== Proteins of spermatozoa from wild small-spotted catsharks (Scyliorhinus canicula) (1 to 145 of 291) ==

Semen was stripped from the ampulla of the vas deferens of adult male small-spotted catsharks caught by local fisheries. The sperm cells were pelleted, washed once in shark Ringer's solution and analysed by label-free SWATH mass spectrometry. Each sample was a pool from several males. Most proteins were matched to the genome of the related cloudy catshark (Scyliorhinus torazame), so many carry only domain-based names.

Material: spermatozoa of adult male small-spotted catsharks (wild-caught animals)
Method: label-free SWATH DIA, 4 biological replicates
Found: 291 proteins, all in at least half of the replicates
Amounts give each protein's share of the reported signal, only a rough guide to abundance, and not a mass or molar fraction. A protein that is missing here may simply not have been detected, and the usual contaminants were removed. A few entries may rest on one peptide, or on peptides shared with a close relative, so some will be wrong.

scyTo_0004938 (Carboxylic ester hydrolase) [A0A401NZH9]: 4.2%; scyTo_0014442 (Uncharacterized protein) [A0A401NMN3]: 2.7%; Q801K5 (Fructose-bisphosphate aldolase): 1.4%; scyTo_0023199 (Maestro heat-like repeat-containing protein family member 1) [A0A401Q9H3]: 1.4%; scyTo_0020091 (IgGFc-binding protein N-terminal domain-containing protein) [A0A401PYX0]: 1.4%; scyTo_0006791 (Prostacyclin synthase) [A0A401PK06]: 1.2%; scyTo_0013452 (Malate dehydrogenase) [A0A401NWX3]: 1.1%; scyTo_0010069 (Alkaline phosphatase) [A0A401NZC4]: 1.1%; scyTo_0012541 (Endoplasmic reticulum chaperone BIP) [A0A401PA35]: 1%; scyTo_0008039 (Protein odr-4 homolog) [A0A401P2P7]: 0.87%; scyTo_0018551 (Alkaline phosphatase, tissue-nonspecific isozyme) [A0A401PY63]: 0.71%; scyTo_0002730 (ATP synthase subunit beta) [A0A401PKK7]: 0.68%; scyTo_0006517 (Tubulin polymerization-promoting protein family member 3) [A0A401PIE8]: 0.67%; scyTo_0019772 (Transferrin-like domain-containing protein) [A0A401PQV9]: 0.63%; scyTo_0006624 (TGF_BETA_2 domain-containing protein) [A0A401PIZ4]: 0.6%; scyTo_0020138 (ZP domain-containing protein) [A0A401Q018]: 0.57%; scyTo_0017770 (Maestro heat-like repeat-containing protein family member 1) [A0A401Q014]: 0.54%; scyTo_0004776 (HATPase_c domain-containing protein) [A0A401NWZ9]: 0.54%; scyTo_0012939 (Hcy-binding domain-containing protein) [A0A401NL15]: 0.54%; scyTo_0006095 (14_3_3 domain-containing protein) [A0A401PFE8]: 0.5%; scyTo_0018314 (Tubulin alpha chain) [A0A401PSW7]: 0.48%; scyTo_0003440 (Uncharacterized protein) [A0A401PMI6]: 0.43%; scyTo_0006205 (Protein disulfide-isomerase) [A0A401PGJ3]: 0.43%; scyTo_0016911 (Transferrin-like domain-containing protein) [A0A401Q179]: 0.39%; scyTo_0001176 (Maestro heat-like repeat-containing protein family member 1) [A0A401PA98]: 0.38%.
scyTo_0015226 (ADP/ATP translocase) [A0A401P5V9]: 0.37%; scyTo_0010653 (Guanylate cyclase activator 2B) [A0A401P9P1]: 0.36%; scyTo_0013286 (Protein disulfide-isomerase) [A0A401NT99]: 0.35%; scyTo_0013200 (Tubulin alpha chain) [A0A401NRF1]: 0.34%; scyTo_0016103 (Leukotriene A(4) hydrolase) [A0A401Q458]: 0.31%; scyTo_0015771 (L-lactate dehydrogenase) [A0A401PYA7]: 0.3%; scyTo_0018250 (ZP domain-containing protein) [A0A401PRH3]: 0.27%; scyTo_0006742 (Electron transfer flavoprotein subunit alpha) [A0A401PJU1]: 0.27%; scyTo_0016611 (PHB domain-containing protein) [A0A401PUL5]: 0.26%; scyTo_0001911 (EF-hand domain-containing protein) [A0A401PGM8]: 0.25%; scyTo_0008784 (glutathione transferase) [A0A401PDJ7]: 0.24%; scyTo_0013511 (VWFA domain-containing protein) [A0A401NYA7]: 0.24%; scyTo_0011087 (Calreticulin) [A0A401NGY9]: 0.23%; scyTo_0010306 (Iso_dh domain-containing protein) [A0A401P3W7]: 0.21%; scyTo_0001399 (Peroxiredoxin) [A0A401PCP3]: 0.21%; scyTo_0006114 (Uncharacterized protein) [A0A401PFM3]: 0.21%; scyTo_0001900 (Pyruvate kinase) [A0A401PGK1]: 0.21%; scyTo_0010853 (Peptidase_M28 domain-containing protein) [A0A401PCG2]: 0.2%; scyTo_0005948 (Uncharacterized protein) [A0A401PEC0]: 0.19%; scyTo_0008243 (PKS_ER domain-containing protein) [A0A401P5Y1]: 0.19%; scyTo_0016843 (Thioredoxin domain-containing protein) [A0A401PZS9]: 0.19%; scyTo_0003439 (Mesothelin-like protein) [A0A401PMK1]: 0.18%; scyTo_0015781 (Glutathione transferase) [A0A401PYR8]: 0.18%; scyTo_0005075 (glutathione transferase) [A0A401P1T3]: 0.18%; scyTo_0021096 (EF-hand domain-containing protein) [A0A401PW49]: 0.17%.
scyTo_0016558 (Uncharacterized protein) [A0A401PTJ3]: 0.17%; scyTo_0025109 (Tubulin_C domain-containing protein) [A0A401QGS3]: 0.17%; scyTo_0014350 (Transferrin-like domain-containing protein) [A0A401NL47]: 0.16%; scyTo_0010287 (ADK_lid domain-containing protein) [A0A401P3I7]: 0.16%; scyTo_0005551 (Uncharacterized protein) [A0A401P9L8]: 0.16%; scyTo_0000006 (Heat shock protein 70) [A0A401NMQ4]: 0.16%; scyTo_0009850 (Sodium/potassium-transporting ATPase subunit alpha) [A0A401NUX9]: 0.16%; scyTo_0012070 (Aconitate hydratase, mitochondrial) [A0A401P1B5]: 0.16%; scyTo_0002035 (ornithine carbamoyltransferase) [A0A401PH96]: 0.16%; scyTo_0003376 (Enolase) [A0A401PMD4]: 0.16%; scyTo_0020065 (Uncharacterized protein) [A0A401PYG1]: 0.15%; scyTo_0007132 (FERM domain-containing protein) [A0A401NM40]: 0.15%; scyTo_0014443 (Branched-chain-amino-acid aminotransferase) [A0A401NMQ6]: 0.14%; scyTo_0012709 (Sod_Cu domain-containing protein) [A0A401NHC9]: 0.14%; scyTo_0023980 (ADH_N domain-containing protein) [A0A401QCT0]: 0.14%; scyTo_0017499 (L-lactate dehydrogenase) [A0A401PUC9]: 0.13%; scyTo_0015658 (Uncharacterized protein) [A0A401PWB8]: 0.13%; scyTo_0009006 (SMP-LTD domain-containing protein) [A0A401PFX2]: 0.13%; scyTo_0006156 (Superoxide dismutase) [A0A401PG28]: 0.12%; scyTo_0024707 (Citrate synthase) [A0A401QFQ4]: 0.12%; scyTo_0013128 (Transforming growth factor-beta-induced protein ig-h3) [A0A401NPZ9]: 0.12%; scyTo_0023348 (Maestro heat-like repeat-containing protein family member 1) [A0A401QBS9]: 0.12%; scyTo_0013238 (Extended synaptotagmin-2) [A0A401NSC3]: 0.12%; scyTo_0010552 (5_nucleotid_C domain-containing protein) [A0A401P8D4]: 0.12%; scyTo_0019643 (Chitin-binding type-2 domain-containing protein) [A0A401Q3Q6]: 0.11%.
scyTo_0013381 (Ubiquitin carboxyl-terminal hydrolase) [A0A401NV70]: 0.11%; scyTo_0003582 (malic domain-containing protein) [A0A401PMX0]: 0.11%; scyTo_0012538 (ADP-ribosylation factor) [A0A401PA82]: 0.1%; scyTo_0004226 (Glutathione peroxidase) [A0A401NN61]: 0.1%; scyTo_0013949 (BAAT/Acyl-CoA thioester hydrolase C-terminal domain-containing protein) [A0A401P879]: 0.1%; scyTo_0001425 (Uncharacterized protein) [A0A401PCY4]: 0.1%; scyTo_0019016 (ATP synthase subunit alpha) [A0A401PQS3]: 0.099%; scyTo_0004855 (Ubiquitin carboxyl-terminal hydrolase 7) [A0A401NXZ7]: 0.099%; scyTo_0006432 (Importin N-terminal domain-containing protein) [A0A401PHW5]: 0.098%; scyTo_0007579 (Hydroxyacyl-coenzyme A dehydrogenase, mitochondrial) [A0A401NV38]: 0.096%; scyTo_0022982 (Acyl-CoA_dh_N domain-containing protein) [A0A401Q7D2]: 0.091%; scyTo_0020933 (Carrier domain-containing protein) [A0A401PRA5]: 0.091%; scyTo_0010332 (Aldedh domain-containing protein) [A0A401P4E6]: 0.089%; scyTo_0006658 (Enoyl-CoA hydratase, mitochondrial) [A0A401PJ76]: 0.088%; scyTo_0008910 (3Beta_HSD domain-containing protein) [A0A401PF35]: 0.086%; scyTo_0024352 (ETF domain-containing protein) [A0A401QDW2]: 0.086%; scyTo_0017168 (Radial spoke head protein 4 homolog A) [A0A401Q4X4]: 0.086%; scyTo_0022166 (HATPase_c domain-containing protein) [A0A401Q7N2]: 0.085%; scyTo_0016469 (Aldedh domain-containing protein) [A0A401PRM1]: 0.084%; scyTo_0009924 (Importin N-terminal domain-containing protein) [A0A401NW55]: 0.083%; scyTo_0001932 (Endophilin-B1) [A0A401PGS8]: 0.082%; scyTo_0014259 (14_3_3 domain-containing protein) [A0A401NJD8]: 0.082%; scyTo_0019320 (CUB domain-containing protein) [A0A401PXA0]: 0.081%; scyTo_0011357 (Non-selective voltage-gated ion channel VDAC2) [A0A401NLF2]: 0.08%; scyTo_0020649 (c-Myc-binding protein) [A0A401PYQ7]: 0.079%.
scyTo_0004725 (Prohibitin) [A0A401NWE1]: 0.077%; scyTo_0006611 (ETF domain-containing protein) [A0A401PJ04]: 0.076%; scyTo_0006689 (Malic_M domain-containing protein) [A0A401PJI1]: 0.076%; scyTo_0017769 (Ornithine aminotransferase) [A0A401PZV1]: 0.076%; scyTo_0008412 (4-aminobutyrate aminotransferase, mitochondrial) [A0A401P8W1]: 0.073%; scyTo_0016886 (Stress-70 protein, mitochondrial) [A0A401Q0J3]: 0.072%; A0A3G1ZJI6 (Haptoglobin): 0.072%; scyTo_0020720 (Proteasome subunit beta) [A0A401Q0I2]: 0.072%; scyTo_0020099 (EF-hand domain-containing protein) [A0A401PZ77]: 0.072%; scyTo_0015082 (Aldo_ket_red domain-containing protein) [A0A401P1U4]: 0.071%; scyTo_0010335 (10 kDa heat shock protein, mitochondrial) [A0A401P4D5]: 0.071%; scyTo_0015098 (Superoxide dismutase copper/zinc binding domain-containing protein) [A0A401P291]: 0.07%; Q801K6 (Triosephosphate isomerase): 0.07%; scyTo_0002092 (SCP domain-containing protein) [A0A401PHJ3]: 0.069%; scyTo_0025076 (Heat shock protein 90) [A0A401QGJ4]: 0.068%; scyTo_0005792 (Inositol 1,4,5-trisphosphate receptor) [A0A401PCL8]: 0.065%; scyTo_0013603 (Hypoxia up-regulated protein 1) [A0A401P0M7]: 0.062%; scyTo_0018318 (Maestro heat-like repeat-containing protein family member 1) [A0A401PT36]: 0.062%; scyTo_0012716 (Transferrin-like domain-containing protein) [A0A401NHG1]: 0.06%; scyTo_0020082 (Serine hydroxymethyltransferase) [A0A401PYM3]: 0.059%; scyTo_0013116 (Medium-chain specific acyl-CoA dehydrogenase, mitochondrial) [A0A401NPH1]: 0.058%; scyTo_0008080 (Arrestin_C domain-containing protein) [A0A401P381]: 0.057%; scyTo_0016750 (Fumarate hydratase, mitochondrial) [A0A401PXE9]: 0.057%; scyTo_0023457 (Iso_dh domain-containing protein) [A0A401QDA4]: 0.056%; scyTo_0008104 (Isocitrate dehydrogenase) [A0A401P3M5]: 0.055%.
scyTo_0005527 (Sodium channel protein) [A0A401P9B8]: 0.054%; scyTo_0006815 (SH3 domain-containing protein) [A0A401NGS2]: 0.054%; scyTo_0014248 (Corrinoid adenosyltransferase) [A0A401NJ65]: 0.052%; scyTo_0012042 (FABP domain-containing protein) [A0A401P0G6]: 0.052%; scyTo_0001363 (3-hydroxyisobutyrate dehydrogenase) [A0A401PCB3]: 0.052%; scyTo_0016859 (Calreticulin) [A0A401Q011]: 0.052%; scyTo_0017318 (Uncharacterized protein) [A0A401PQ52]: 0.051%; scyTo_0005746 (Enoyl-CoA delta isomerase 1, mitochondrial) [A0A401PC19]: 0.051%; scyTo_0017872 (Link domain-containing protein) [A0A401Q1T6]: 0.051%; scyTo_0010555 (MARVEL domain-containing protein) [A0A401P8H4]: 0.05%; scyTo_0016620 (Pseudouridine 5'-phosphatase) [A0A401PV01]: 0.05%; scyTo_0007172 (AP complex subunit beta) [A0A401NMQ1]: 0.05%; scyTo_0005120 (Aspartate aminotransferase) [A0A401P2R8]: 0.049%; scyTo_0004641 (RNA helicase) [A0A401NUV5]: 0.049%; scyTo_0008927 (Clusterin) [A0A401PF86]: 0.049%; scyTo_0013931 (Endoplasmic reticulum resident protein 29) [A0A401P7T0]: 0.049%; scyTo_0014639 (Trifunctional enzyme subunit alpha, mitochondrial) [A0A401NRL5]: 0.048%; scyTo_0015768 (Tubulin beta chain) [A0A401PYA3]: 0.047%; scyTo_0006777 (NADH-ubiquinone oxidoreductase 75 kDa subunit, mitochondrial) [A0A401PJZ9]: 0.047%; scyTo_0010550 (SCP domain-containing protein) [A0A401P8F9]: 0.046%.

Energy metabolism is prominent: fructose-bisphosphate aldolase, malate dehydrogenase, ATP synthase beta, ADP/ATP translocase, lactate dehydrogenase and pyruvate kinase rank high, along with tubulins of the flagellum. Several proteins also found in seminal fluid, such as a carboxylic ester hydrolase, transferrin-like proteins and alkaline phosphatases, remain abundant. A single wash probably did not remove all seminal fluid from the pellet.